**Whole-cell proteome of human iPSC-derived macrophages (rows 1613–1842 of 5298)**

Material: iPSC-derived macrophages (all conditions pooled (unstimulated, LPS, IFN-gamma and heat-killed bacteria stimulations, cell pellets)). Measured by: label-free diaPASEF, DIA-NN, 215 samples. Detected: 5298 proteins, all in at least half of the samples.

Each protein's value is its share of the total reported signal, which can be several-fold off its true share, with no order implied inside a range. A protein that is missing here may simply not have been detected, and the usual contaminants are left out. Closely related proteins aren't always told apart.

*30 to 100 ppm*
Symbol	Protein name
ACBD3	Golgi resident protein GCP60
ACIN1	Apoptotic chromatin condensation inducer in the nucleus
ACOD1	Cis-aconitate decarboxylase
ACSS2	Acetyl-coenzyme A synthetase, cytoplasmic
ADA2	Adenosine deaminase 2
ADAP2	Arf-GAP with dual PH domain-containing protein 2
ADGRE5	Adhesion G protein-coupled receptor E5
AGTRAP	Type-1 angiotensin II receptor-associated protein
ALDH4A1	Delta-1-pyrroline-5-carboxylate dehydrogenase, mitochondrial
ANP32E	Acidic leucine-rich nuclear phosphoprotein 32 family member E
AP3M1	AP-3 complex subunit mu-1
AP3S1	AP-3 complex subunit sigma-1
APPL2	DCC-interacting protein 13-beta
ARAP1	Arf-GAP with Rho-GAP domain, ANK repeat and PH domain-containing protein 1
ARHGAP30	Rho GTPase-activating protein 30
ATAD1	Outer mitochondrial transmembrane helix translocase
ATAD3A	ATPase family AAA domain-containing protein 3A
ATP2B1	Plasma membrane calcium-transporting ATPase 1
BLMH	Bleomycin hydrolase
CASP4	Caspase-4
CCDC124	Coiled-coil domain-containing protein 124
CD40	Tumor necrosis factor receptor superfamily member 5
CIAO1	Probable cytosolic iron-sulfur protein assembly protein CIAO1
CISD1	CDGSH iron-sulfur domain-containing protein 1
CKAP5	Cytoskeleton-associated protein 5
CLINT1	Clathrin interactor 1
CMPK2	UMP-CMP kinase 2, mitochondrial
CNRIP1	CB1 cannabinoid receptor-interacting protein 1
COPS2	COP9 signalosome complex subunit 2
COPS5	COP9 signalosome complex subunit 5
COX5B	Cytochrome c oxidase subunit 5B, mitochondrial
CPSF7	Cleavage and polyadenylation specificity factor subunit 7
CSNK1A1	Casein kinase I isoform alpha
CSNK2B	Casein kinase II subunit beta
CYC1	Cytochrome c1, heme protein, mitochondrial
DCTN3	Dynactin subunit 3
DDX18	ATP-dependent RNA helicase DDX18
DDX42	ATP-dependent RNA helicase DDX42
DES	Desmin
DIAPH1	Protein diaphanous homolog 1
DNAJA2	DnaJ homolog subfamily A member 2
DNAJC13	DnaJ homolog subfamily C member 13
DNAJC7	DnaJ homolog subfamily C member 7
DNPH1	5-hydroxymethyl-dUMP N-hydrolase
DOCK4	Dedicator of cytokinesis protein 4
DTX3L	E3 ubiquitin-protein ligase DTX3L
DTYMK	Thymidylate kinase
ECHDC1	Ethylmalonyl-CoA decarboxylase
ECPAS	Proteasome adapter and scaffold protein ECM29
EDF1	Endothelial differentiation-related factor 1
EIF3M	Eukaryotic translation initiation factor 3 subunit M
EIF4B	Eukaryotic translation initiation factor 4B
EMC3	ER membrane protein complex subunit 3
EMD	Emerin
EPS15L1	Epidermal growth factor receptor substrate 15-like 1
ERGIC3	Endoplasmic reticulum-Golgi intermediate compartment protein 3
EXOC4	Exocyst complex component 4
F11R	Junctional adhesion molecule A
FAM120A	Constitutive coactivator of PPAR-gamma-like protein 1
FAR1	Fatty acyl-CoA reductase 1
FCGR1A	High affinity immunoglobulin gamma Fc receptor I
FCHO2	F-BAR domain only protein 2
FHOD1	FH1/FH2 domain-containing protein 1
FIS1	Mitochondrial fission 1 protein
FKBP15	FK506-binding protein 15
G3BP2	Ras GTPase-activating protein-binding protein 2
GABARAPL2	Gamma-aminobutyric acid receptor-associated protein-like 2
GBA1	Lysosomal acid glucosylceramidase
GHITM	Growth hormone-inducible transmembrane protein
GMIP	GEM-interacting protein
GNB3	Guanine nucleotide-binding protein G(I)/G(S)/G(T) subunit beta-3
GPS1	COP9 signalosome complex subunit 1
GRAMD4	GRAM domain-containing protein 4
GRIPAP1	GRIP1-associated protein 1
GSDMD	Gasdermin-D
GSDME	Gasdermin-E
HARS2	Histidine--tRNA ligase, mitochondrial
HMGA2	High mobility group protein HMGI-C
HVCN1	Voltage-gated hydrogen channel 1
IFITM3	Interferon-induced transmembrane protein 3
IL1A	Interleukin-1 alpha
IL4I1	L-amino-acid oxidase
ILVBL	2-hydroxyacyl-CoA lyase 2
IPO9	Importin-9
IRF5	Interferon regulatory factor 5
ITGA5	Integrin alpha-5
KCNAB2	Voltage-gated potassium channel subunit beta-2
KTN1	Kinectin
KYAT3	Kynurenine--oxoglutarate transaminase 3
LACTB	Serine beta-lactamase-like protein LACTB, mitochondrial
LARP1	La-related protein 1
LEMD2	LEM domain-containing protein 2
LPP	Lipoma-preferred partner
LPXN	Leupaxin
LRRC40	Leucine-rich repeat-containing protein 40
LRRC57	Leucine-rich repeat-containing protein 57
LSM2	U6 snRNA-associated Sm-like protein LSm2
LSM4	U6 snRNA-associated Sm-like protein LSm4
LSM6	U6 snRNA-associated Sm-like protein LSm6
LTB4R	Leukotriene B4 receptor 1
LYPLA2	Acyl-protein thioesterase 2
LYSMD2	LysM and putative peptidoglycan-binding domain-containing protein 2
MAGOHB	Protein mago nashi homolog 2
MANBA	Beta-mannosidase
MAOA	Amine oxidase [flavin-containing] A
MAPK14	Mitogen-activated protein kinase 14
MGST3	Glutathione S-transferase 3, mitochondrial
MKNK1	MAP kinase-interacting serine/threonine-protein kinase 1
MMUT	Methylmalonyl-CoA mutase, mitochondrial
MRPL39	Large ribosomal subunit protein mL39
MRPS23	Small ribosomal subunit protein mS23
MTHFD1L	Monofunctional C1-tetrahydrofolate synthase, mitochondrial
MTHFD2	Bifunctional methylenetetrahydrofolate dehydrogenase/cyclohydrolase, mitochondrial
MTOR	Serine/threonine-protein kinase mTOR
MTX2	Metaxin-2
MVD	Diphosphomevalonate decarboxylase
MYG1	MYG1 exonuclease
MYH11	Myosin-11
MYO1E	Unconventional myosin-Ie
MYO1G	Unconventional myosin-Ig
NADK	NAD kinase
NAIP	Baculoviral IAP repeat-containing protein 1
NAPG	Gamma-soluble NSF attachment protein
NASP	Nuclear autoantigenic sperm protein
NAXE	NAD(P)H-hydrate epimerase
NDRG3	Protein NDRG3
NDUFB9	NADH dehydrogenase [ubiquinone] 1 beta subcomplex subunit 9
NHLRC2	NHL repeat-containing protein 2
NIPSNAP1	Protein NipSnap homolog 1
NPLOC4	Nuclear protein localization protein 4 homolog
NSDHL	Sterol-4-alpha-carboxylate 3-dehydrogenase, decarboxylating
NSUN2	RNA cytosine C(5)-methyltransferase NSUN2
NTPCR	Cancer-related nucleoside-triphosphatase
NUMB	Protein numb homolog
NUMBL	Numb-like protein
OSBP	Oxysterol-binding protein 1
OSGEP	tRNA N6-adenosine threonylcarbamoyltransferase
PARP14	Protein mono-ADP-ribosyltransferase PARP14
PARP4	Protein mono-ADP-ribosyltransferase PARP4
PC	Pyruvate carboxylase, mitochondrial
PCNP	PEST proteolytic signal-containing nuclear protein
PCYT1A	Choline-phosphate cytidylyltransferase A
PDXDC1	Pyridoxal-dependent decarboxylase domain-containing protein 1
PFDN1	Prefoldin subunit 1
PFDN6	Prefoldin subunit 6
PGM3	Phosphoacetylglucosamine mutase
PGRMC1	Membrane-associated progesterone receptor component 1
PIP4K2A	Phosphatidylinositol 5-phosphate 4-kinase type-2 alpha
PLAA	Phospholipase A-2-activating protein
PLCB2	1-phosphatidylinositol 4,5-bisphosphate phosphodiesterase beta-2
PLXNB2	Plexin-B2
PPP2R2A	Serine/threonine-protein phosphatase 2A 55 kDa regulatory subunit B alpha isoform
PPP4C	Serine/threonine-protein phosphatase 4 catalytic subunit
PPP6R2	Serine/threonine-protein phosphatase 6 regulatory subunit 2
PRPF6	Pre-mRNA-processing factor 6
PRXL2A	Peroxiredoxin-like 2A
PSMB2	Proteasome subunit beta type-2
PTPN1	Tyrosine-protein phosphatase non-receptor type 1
PTPN12	Tyrosine-protein phosphatase non-receptor type 12
PURA	Transcriptional activator protein Pur-alpha
RAB1B	Ras-related protein Rab-1B
RAB27A	Ras-related protein Rab-27A
RAB33B	Ras-related protein Rab-33B
RAB3IL1	Guanine nucleotide exchange factor for Rab-3A
RAB4A	Ras-related protein Rab-4A
RAB4B	Ras-related protein Rab-4B
RASSF2	Ras association domain-containing protein 2
RBM3	RNA-binding protein 3
RHOT1	Mitochondrial Rho GTPase 1
RIN2	Ras and Rab interactor 2
RIN3	Ras and Rab interactor 3
RIPK1	Receptor-interacting serine/threonine-protein kinase 1
SAP18	Histone deacetylase complex subunit SAP18
SBDS	Ribosome maturation protein SBDS
SCAMP3	Secretory carrier-associated membrane protein 3
SCRN1	Secernin-1
SEC24A	Protein transport protein Sec24A
SEPHS1	Selenide, water dikinase 1
SEPSECS	O-phosphoseryl-tRNA(Sec) selenium transferase
SEPTIN6	Septin-6
SF3A2	Splicing factor 3A subunit 2
SF3A3	Splicing factor 3A subunit 3
SFXN1	Sideroflexin-1
SGTB	Small glutamine-rich tetratricopeptide repeat-containing protein beta
SHTN1	Shootin-1
SLAMF7	SLAM family member 7
SLC16A3	Monocarboxylate transporter 4
SNAP29	Synaptosomal-associated protein 29
SNRPA	U1 small nuclear ribonucleoprotein A
SNRPA1	U2 small nuclear ribonucleoprotein A'
SNX17	Sorting nexin-17
SON	Protein SON
SRGAP2	SLIT-ROBO Rho GTPase-activating protein 2
STAM2	Signal transducing adapter molecule 2
STING1	Stimulator of interferon genes protein
SUGT1	Protein SGT1 homolog
SUPT16H	FACT complex subunit SPT16
TBC1D13	TBC1 domain family member 13
TBC1D4	TBC1 domain family member 4
TBXAS1	Thromboxane-A synthase
TEX264	Testis-expressed protein 264
THEMIS2	Protein THEMIS2
TM9SF2	Transmembrane 9 superfamily member 2
TMED4	Transmembrane emp24 domain-containing protein 4
TMED5	Transmembrane emp24 domain-containing protein 5
TMEM106A	Transmembrane protein 106A
TMEM126A	Transmembrane protein 126A
TMEM192	Transmembrane protein 192
TOMM20	Mitochondrial import receptor subunit TOM20 homolog
TRA2A	Transformer-2 protein homolog alpha
TSC22D4	TSC22 domain family protein 4
TSG101	Tumor susceptibility gene 101 protein
TST	Thiosulfate sulfurtransferase
TTLL12	Tubulin--tyrosine ligase-like protein 12
UBA2	SUMO-activating enzyme subunit 2
UBQLN1	Ubiquilin-1
UROD	Uroporphyrinogen decarboxylase
USP7	Ubiquitin carboxyl-terminal hydrolase 7
USP8	Ubiquitin carboxyl-terminal hydrolase 8
VCPIP1	Deubiquitinating protein VCPIP1
VPS13A	Intermembrane lipid transfer protein VPS13A
VPS13C	Intermembrane lipid transfer protein VPS13C
VPS26C	Vacuolar protein sorting-associated protein 26C
VPS35L	VPS35 endosomal protein-sorting factor-like
VPS36	Vacuolar protein-sorting-associated protein 36
VTI1B	Vesicle transport through interaction with t-SNAREs homolog 1B
WASH3P/WASH2P	Putative WAS protein family homolog 3
WASHC5	WASH complex subunit 5
WDR81	WD repeat-containing protein 81
ZMPSTE24	CAAX prenyl protease 1 homolog